**emg-1, Ribosomal RNA small subunit methyltransferase nep-1 in Caenorhabditis elegans**

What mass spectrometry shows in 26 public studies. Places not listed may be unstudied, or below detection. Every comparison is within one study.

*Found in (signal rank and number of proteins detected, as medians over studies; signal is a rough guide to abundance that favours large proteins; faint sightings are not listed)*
• gonad  rank 780 of 2500 (1 study)
• L4 larva  rank 1400 of 6000 (1 study)
• larva  rank 1100 of 3300 (1 study)
• gravid adult  rank 1400 of 3400 (1 study)
• adult worm  rank 1200 of 2100 (1 study)
• whole body  rank 2000 of 5100 (7 studies, 1100 to 3400)
• whole animal  rank 2100 of 4700 (4 studies, 1300 to 2900)
• whole organism  rank 2000 of 4100 (6 studies, 1800 to 2500)
• young adult  rank 2200 of 4900 (3 studies, 680 to 2400)
• dauer larva  rank 1800 of 3100 (1 study)

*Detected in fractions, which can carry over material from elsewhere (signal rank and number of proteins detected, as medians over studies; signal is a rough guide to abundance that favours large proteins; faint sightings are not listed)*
• L4 larva, mitochondria  rank 1700 of 5900 (1 study)

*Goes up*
• whole daf-2(e1370) mutant Caenorhabditis elegans larvae | L3 larvae (exiting dauer) vs dauer larvae | 5.2× (n=3)
• whole adult Caenorhabditis elegans worms fed E. coli HT115 | ncl-1 RNAi vs control RNAi at adult day 2 | 2.1× (n=5)
• whole adult Caenorhabditis elegans worms fed E. coli HT115 | ncl-1 RNAi vs control RNAi at adult day 6 | 2.8× (n=5)
• whole adult Caenorhabditis elegans worms fed E. coli HT115 | ncl-1 RNAi vs control RNAi at adult day 12 | 3.4× (n=5)

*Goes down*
• soluble fraction of lysate from non-synchronized hsp-17 deletion Caenorhabditis elegans heated at 37 °C | added Sip1 vs no added chaperone | 1.8× (n=4)
• whole adult Caenorhabditis elegans worms fed E. coli HT115 | adult day 12 vs adult day 2, both control RNAi | 2.4× (n=5)

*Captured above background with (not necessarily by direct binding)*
• anti-GFP immunoprecipitates from Caenorhabditis elegans animals | ENDU-2::EGFP pull-down vs control pull-down | quantified only in ENDU-2 IP (n=2)

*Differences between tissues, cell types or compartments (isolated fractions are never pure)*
• Caenorhabditis elegans | gonad vs intestine, tissue pooled from five worms | 4.1× higher (n=4)